# BCAM1245 phosphoenolpyruvate mutase, Burkholderia cenocepacia

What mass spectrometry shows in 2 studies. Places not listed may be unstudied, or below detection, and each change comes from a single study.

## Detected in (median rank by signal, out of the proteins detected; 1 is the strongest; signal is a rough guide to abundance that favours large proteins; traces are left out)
cultured cells; no. 680 of 2200 (2 studies, 620 to 740)

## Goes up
Burkholderia cenocepacia K56-2 whole cells grown in LB; pglL deletion vs wild type: 1.9-fold (n=5)
Burkholderia cenocepacia K56-2 whole cells grown in LB; OGC deletion vs wild type: 1.8-fold (n=5)
Burkholderia cenocepacia K56-2 whole cells grown in LB; pglL and OGC double deletion vs wild type: 1.7-fold (n=5)